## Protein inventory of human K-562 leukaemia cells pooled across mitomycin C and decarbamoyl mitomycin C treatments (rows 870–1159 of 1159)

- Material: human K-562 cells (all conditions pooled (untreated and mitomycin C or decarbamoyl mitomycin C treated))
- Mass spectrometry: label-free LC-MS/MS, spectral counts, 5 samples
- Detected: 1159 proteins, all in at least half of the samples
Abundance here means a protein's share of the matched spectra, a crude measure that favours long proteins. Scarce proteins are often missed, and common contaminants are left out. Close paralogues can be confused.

870. EIF2B5 | 170 ppm
871. GCLM | 170 ppm, found in 4 of 5
872. DNAJB1 | 170 ppm
873. RPS25 | 170 ppm
874. DYNC1I2 | 170 ppm, found in 4 of 5
875. HCFC1 | 170 ppm, found in 4 of 5
876. ATP5MK | 170 ppm, found in 4 of 5
877. TMED9 | 170 ppm
878. MRPL49 | 170 ppm, found in 4 of 5
879. RANGAP1 | 170 ppm, found in 4 of 5
880. GLRX3 | 170 ppm, found in 4 of 5
881. PPP2R1B | 170 ppm, found in 4 of 5
882. MCU | 170 ppm, found in 4 of 5
883. PRPF19 | 170 ppm
884. SMARCA4 | 170 ppm, found in 4 of 5
885. MYL4 | 170 ppm, found in 4 of 5
886. HBS1L | 170 ppm, found in 4 of 5
887. PAK2 | 170 ppm, found in 4 of 5
888. CARS1 | 170 ppm, found in 4 of 5
889. VAPA | 170 ppm, found in 3 of 5
890. FHL3 | 170 ppm, found in 3 of 5
891. HS2ST1 | 160 ppm, found in 3 of 5
892. WASHC5 | 160 ppm
893. TK1 | 160 ppm
894. ARL2 | 160 ppm, found in 4 of 5
895. SLC25A4 | 160 ppm
896. ALDH1L2 | 160 ppm, found in 4 of 5
897. USP7 | 160 ppm, found in 4 of 5
898. ACTBL2 | 160 ppm
899. ARPC4 | 160 ppm
900. MSH6 | 160 ppm, found in 4 of 5
901. SGTA | 160 ppm, found in 4 of 5
902. YKT6 | 160 ppm, found in 4 of 5
903. SKP1 | 160 ppm
904. SMARCC2 | 160 ppm, found in 4 of 5
905. GID8 | 150 ppm, found in 3 of 5
906. NDUFA8 | 150 ppm, found in 3 of 5
907. MACROD1 | 150 ppm, found in 4 of 5
908. ERP29 | 140 ppm, found in 3 of 5
909. IST1 | 140 ppm, found in 4 of 5
910. ILF3 | 140 ppm, found in 4 of 5
911. FXR2 | 140 ppm, found in 4 of 5
912. GRSF1 | 140 ppm, found in 4 of 5
913. NAPA | 140 ppm, found in 3 of 5
914. H3C15 | 140 ppm, found in 3 of 5
915. UBR5 | 140 ppm, found in 4 of 5
916. RSL1D1 | 140 ppm, found in 4 of 5
917. VRK1 | 140 ppm, found in 3 of 5
918. POLR1C | 140 ppm, found in 3 of 5
919. VKORC1L1 | 140 ppm
920. SMARCA5 | 140 ppm
921. TMEM109 | 140 ppm
922. PSMA5 | 140 ppm, found in 4 of 5
923. ADRM1 | 140 ppm, found in 4 of 5
924. LAMP1 | 140 ppm
925. EIF4G2 | 140 ppm
926. RANBP2 | 140 ppm, found in 3 of 5
927. CYB5R3 | 140 ppm, found in 3 of 5
928. RHEB | 140 ppm, found in 4 of 5
929. COASY | 140 ppm, found in 3 of 5
930. SLC7A5 | 140 ppm, found in 3 of 5
931. MT-CO2 | 140 ppm
932. APOE | 140 ppm, found in 4 of 5
933. MLEC | 140 ppm
934. SSRP1 | 140 ppm, found in 4 of 5
935. PSMA7 | 140 ppm, found in 4 of 5
936. HMGCL | 140 ppm, found in 4 of 5
937. ABCB10 | 140 ppm, found in 4 of 5
938. TMED1 | 140 ppm, found in 4 of 5
939. STT3A | 140 ppm, found in 4 of 5
940. IDH1 | 140 ppm, found in 4 of 5
941. STK25/STK26 | 140 ppm, found in 4 of 5
942. PDS5A | 140 ppm, found in 4 of 5
943. NDUFA6 | 140 ppm, found in 4 of 5
944. STIP1 | 140 ppm, found in 4 of 5
945. SPTBN1 | 140 ppm, found in 4 of 5
946. MAGEC2 | 140 ppm
947. PRAME | 140 ppm
948. PEF1 | 140 ppm, found in 4 of 5
949. EEF1B2 | 140 ppm, found in 4 of 5
950. COX4I1 | 140 ppm, found in 4 of 5
951. SNRPA1 | 140 ppm, found in 4 of 5
952. PSMA6 | 140 ppm, found in 4 of 5
953. CPOX | 140 ppm, found in 4 of 5
954. RPL27 | 140 ppm, found in 4 of 5
955. UBXN1 | 140 ppm, found in 3 of 5
956. ISYNA1 | 140 ppm, found in 3 of 5
957. KIAA2013 | 140 ppm, found in 3 of 5
958. ACSL1 | 140 ppm, found in 3 of 5
959. PRPF40A | 130 ppm
960. PSPC1 | 130 ppm
961. MSH2 | 130 ppm
962. PLP2 | 130 ppm
963. MRPS27 | 130 ppm, found in 4 of 5
964. HS1BP3 | 130 ppm
965. CCAR1 | 130 ppm
966. NPC1 | 130 ppm, found in 4 of 5
967. SCFD1 | 130 ppm, found in 3 of 5
968. PPME1 | 130 ppm
969. TOMM70 | 130 ppm, found in 4 of 5
970. SYMPK | 130 ppm, found in 4 of 5
971. NUP88 | 130 ppm, found in 4 of 5
972. PCNA | 130 ppm, found in 4 of 5
973. RAB3GAP1 | 130 ppm, found in 4 of 5
974. UNC45A | 130 ppm, found in 4 of 5
975. WDR36 | 130 ppm, found in 3 of 5
976. CAPN2 | 120 ppm, found in 3 of 5
977. MAGEA4 | 120 ppm, found in 3 of 5
978. OXCT1 | 120 ppm, found in 3 of 5
979. HDAC1 | 110 ppm
980. PGAM5 | 110 ppm, found in 4 of 5
981. EDC4 | 110 ppm
982. MAGEB1 | 110 ppm, found in 4 of 5
983. CMPK2 | 110 ppm, found in 4 of 5
984. UFL1 | 110 ppm, found in 4 of 5
985. QNG1 | 110 ppm, found in 3 of 5
986. DDX27 | 110 ppm, found in 3 of 5
987. IFI16 | 110 ppm
988. SPNS1 | 110 ppm
989. POTEJ | 110 ppm, found in 3 of 5
990. HSD17B11 | 110 ppm, found in 3 of 5
991. ARMT1 | 110 ppm, found in 3 of 5
992. RPL13 | 110 ppm, found in 3 of 5
993. RFC2 | 110 ppm, found in 4 of 5
994. DNM1L | 110 ppm, found in 3 of 5
995. HNRNPH2 | 110 ppm, found in 3 of 5
996. ALDH9A1 | 110 ppm, found in 3 of 5
997. PSME1 | 110 ppm, found in 3 of 5
998. TEX10 | 110 ppm, found in 4 of 5
999. PTGES2 | 110 ppm, found in 4 of 5
1000. TCERG1 | 110 ppm, found in 4 of 5
1001. EIF3C | 110 ppm
1002. CORO1C | 110 ppm, found in 4 of 5
1003. GPI | 110 ppm, found in 3 of 5
1004. ACOT13 | 110 ppm, found in 4 of 5
1005. SRRT | 110 ppm, found in 4 of 5
1006. CELF1 | 110 ppm, found in 4 of 5
1007. SLIRP | 110 ppm, found in 4 of 5
1008. DRAP1 | 110 ppm, found in 4 of 5
1009. UBE2M | 110 ppm, found in 4 of 5
1010. MESD | 110 ppm, found in 4 of 5
1011. NOP2 | 110 ppm, found in 4 of 5
1012. ELP1 | 110 ppm, found in 4 of 5
1013. EIF2AK2 | 110 ppm, found in 4 of 5
1014. SUPV3L1 | 110 ppm, found in 4 of 5
1015. CPSF1 | 110 ppm, found in 4 of 5
1016. ATP1A3 | 110 ppm, found in 4 of 5
1017. DEK | 110 ppm, found in 3 of 5
1018. RPL26 | 110 ppm, found in 3 of 5
1019. GLO1 | 110 ppm, found in 3 of 5
1020. NMD3 | 110 ppm, found in 3 of 5
1021. KIF2C | 110 ppm, found in 3 of 5
1022. API5 | 110 ppm, found in 3 of 5
1023. THRAP3 | 110 ppm, found in 3 of 5
1024. SRSF4 | 100 ppm, found in 3 of 5
1025. WDR26 | 100 ppm
1026. PRKCSH | 100 ppm
1027. SLC25A21 | 100 ppm
1028. NMT1 | 100 ppm
1029. NIPSNAP1 | 100 ppm
1030. ELOB | 100 ppm, found in 4 of 5
1031. SRP14 | 100 ppm, found in 4 of 5
1032. SEH1L | 100 ppm
1033. GOT2 | 100 ppm
1034. PRKAG1 | 100 ppm, found in 4 of 5
1035. OXSR1 | 100 ppm, found in 4 of 5
1036. CLGN | 100 ppm
1037. BSG | 100 ppm, found in 4 of 5
1038. PPP6C | 100 ppm, found in 3 of 5
1039. PPP4C | 100 ppm, found in 3 of 5
1040. ECI1 | 100 ppm, found in 3 of 5
1041. LRRC47 | 100 ppm, found in 3 of 5
1042. DHCR7 | 100 ppm, found in 3 of 5
1043. DAZAP1 | 100 ppm
1044. VPS29 | 100 ppm, found in 4 of 5
1045. ATXN10 | 100 ppm, found in 4 of 5
1046. GAK | 100 ppm
1047. TRPV2 | 100 ppm
1048. KPNA1 | 100 ppm, found in 4 of 5
1049. PSMD4 | 100 ppm, found in 4 of 5
1050. RAE1 | 100 ppm, found in 4 of 5
1051. SRSF9 | 100 ppm, found in 4 of 5
1052. RMDN3 | 100 ppm, found in 3 of 5
1053. ESYT2 | 100 ppm, found in 3 of 5
1054. TXNDC17 | 100 ppm, found in 3 of 5
1055. RDH11 | 100 ppm, found in 3 of 5
1056. RANBP9 | 100 ppm, found in 4 of 5
1057. TRMT2A | 100 ppm, found in 4 of 5
1058. ATP5ME | 100 ppm, found in 4 of 5
1059. SNRNP40 | 99 ppm, found in 3 of 5
1060. RRP12 | 99 ppm, found in 3 of 5
1061. SEPTIN7 | 99 ppm, found in 3 of 5
1062. PRKAR2B | 87 ppm, found in 3 of 5
1063. CNOT9 | 87 ppm, found in 3 of 5
1064. MTHFR | 86 ppm, found in 3 of 5
1065. WDR75 | 86 ppm, found in 4 of 5
1066. NUDT19 | 86 ppm, found in 4 of 5
1067. SEC22B | 86 ppm, found in 4 of 5
1068. DYNLT1 | 86 ppm, found in 4 of 5
1069. LYPLAL1 | 86 ppm, found in 4 of 5
1070. EXOSC6 | 86 ppm, found in 4 of 5
1071. MAGOHB | 86 ppm, found in 4 of 5
1072. MRPS23 | 86 ppm, found in 4 of 5
1073. TUBG1 | 86 ppm, found in 4 of 5
1074. LPA | 86 ppm, found in 4 of 5
1075. SDHB | 86 ppm, found in 4 of 5
1076. FDPS | 86 ppm
1077. LSS | 86 ppm, found in 3 of 5
1078. CPNE3 | 85 ppm, found in 3 of 5
1079. GBF1 | 85 ppm, found in 4 of 5
1080. H1-10 | 85 ppm, found in 4 of 5
1081. PTCD3 | 85 ppm, found in 4 of 5
1082. OSGEP | 85 ppm, found in 4 of 5
1083. AIMP1 | 85 ppm, found in 3 of 5
1084. CPNE1 | 85 ppm, found in 3 of 5
1085. PFAS | 85 ppm, found in 3 of 5
1086. TBCD | 85 ppm, found in 3 of 5
1087. NDUFB4 | 85 ppm, found in 3 of 5
1088. LMNB2 | 85 ppm, found in 3 of 5
1089. EFL1 | 84 ppm, found in 4 of 5
1090. SRP9 | 84 ppm, found in 4 of 5
1091. RPL35 | 84 ppm, found in 4 of 5
1092. CDK6 | 84 ppm, found in 4 of 5
1093. AP2M1 | 84 ppm, found in 4 of 5
1094. GRWD1 | 84 ppm, found in 4 of 5
1095. DTYMK | 84 ppm, found in 3 of 5
1096. ALDH5A1 | 84 ppm, found in 3 of 5
1097. ARMC10 | 84 ppm, found in 3 of 5
1098. SUPT5H | 84 ppm, found in 3 of 5
1099. MTIF2 | 84 ppm, found in 3 of 5
1100. ACIN1 | 84 ppm, found in 3 of 5
1101. NUDT21 | 84 ppm, found in 3 of 5
1102. USP39 | 84 ppm, found in 3 of 5
1103. EXOSC8 | 84 ppm, found in 3 of 5
1104. RPS6KA3 | 84 ppm, found in 3 of 5
1105. LIG3 | 83 ppm, found in 3 of 5
1106. FLNB | 83 ppm, found in 3 of 5
1107. CBS | 83 ppm, found in 3 of 5
1108. TUBB1 | 83 ppm, found in 3 of 5
1109. AP3M1 | 83 ppm, found in 3 of 5
1110. DNPEP | 83 ppm, found in 3 of 5
1111. PICALM | 74 ppm, found in 3 of 5
1112. EMC3 | 74 ppm, found in 3 of 5
1113. EIF3D | 73 ppm, found in 3 of 5
1114. LAP3 | 73 ppm, found in 3 of 5
1115. DAD1 | 73 ppm, found in 3 of 5
1116. PYCR1 | 73 ppm, found in 3 of 5
1117. MTPN | 73 ppm, found in 3 of 5
1118. NNMT | 73 ppm, found in 3 of 5
1119. PMPCA | 73 ppm, found in 3 of 5
1120. PRPF38B | 73 ppm, found in 3 of 5
1121. MTHFD1L | 73 ppm, found in 3 of 5
1122. SCARB2 | 73 ppm, found in 3 of 5
1123. GET3 | 73 ppm, found in 3 of 5
1124. AP2A2 | 72 ppm, found in 3 of 5
1125. ST13 | 72 ppm, found in 3 of 5
1126. PSMB2 | 58 ppm, found in 3 of 5
1127. OS9 | 58 ppm, found in 3 of 5
1128. EIF3K | 58 ppm, found in 3 of 5
1129. TMEM70 | 58 ppm, found in 3 of 5
1130. PELO | 58 ppm, found in 3 of 5
1131. CSK | 58 ppm, found in 3 of 5
1132. TOR4A | 57 ppm, found in 3 of 5
1133. VAC14 | 57 ppm, found in 3 of 5
1134. EEF1D | 57 ppm, found in 3 of 5
1135. GALK1 | 57 ppm, found in 3 of 5
1136. ARRB1 | 57 ppm, found in 3 of 5
1137. ACAA2 | 57 ppm, found in 3 of 5
1138. RALB | 57 ppm, found in 3 of 5
1139. MAP2K2 | 56 ppm, found in 3 of 5
1140. HP1BP3 | 56 ppm, found in 3 of 5
1141. EMC2 | 56 ppm, found in 3 of 5
1142. RRP9 | 56 ppm, found in 3 of 5
1143. NUCB2 | 56 ppm, found in 3 of 5
1144. COPE | 56 ppm, found in 3 of 5
1145. GNB1L | 56 ppm, found in 3 of 5
1146. EIF2B3 | 56 ppm, found in 3 of 5
1147. HNRNPAB | 56 ppm, found in 3 of 5
1148. CHP1 | 56 ppm, found in 3 of 5
1149. NARS2 | 56 ppm, found in 3 of 5
1150. NIT2 | 56 ppm, found in 3 of 5
1151. RAC1 | 55 ppm, found in 3 of 5
1152. PRKAR2A | 55 ppm, found in 3 of 5
1153. PTBP3 | 55 ppm, found in 3 of 5
1154. ADK | 55 ppm, found in 3 of 5
1155. SNRPB | 55 ppm, found in 3 of 5
1156. CPT2 | 55 ppm, found in 3 of 5
1157. PIGT | 55 ppm, found in 3 of 5
1158. TMT1A | 55 ppm, found in 3 of 5
1159. TSEN15 | 55 ppm, found in 3 of 5